## Oryza sativa LOC_Os03g60780 – Armadillo/beta-catenin-like repeat family protein, expressed [Q852A6]

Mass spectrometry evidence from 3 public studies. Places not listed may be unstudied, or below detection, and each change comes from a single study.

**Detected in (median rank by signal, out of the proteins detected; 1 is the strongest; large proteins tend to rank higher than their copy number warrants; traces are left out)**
  cultured cells	no. 790 of 1900 (1 study)
  leaf (Oryza sativa with Magnaporthe oryzae)	no. 980 of 2300 (1 study)
  shoot (Oryza sativa with Rhizoctonia solani)	no. 2700 of 4300 (1 study)
  shoot	no. 2800 of 4300 (1 study)